== LOC123182518, NAD(P)H dehydrogenase (quinone), Triticum aestivum [A0A1D5SGL2] ==

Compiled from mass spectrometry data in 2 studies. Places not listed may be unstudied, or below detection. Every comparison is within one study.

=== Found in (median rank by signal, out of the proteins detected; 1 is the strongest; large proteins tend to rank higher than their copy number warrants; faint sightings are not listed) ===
* root  #240 of 6100 (1 study)
* leaf  #350 of 4100 (1 study)

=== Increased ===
* drought (20% PEG-6000, 8 days) vs control — leaves of hydroponically grown wheat seedlings (cultivar Leningradskaya 6) — 1.4× (n=3)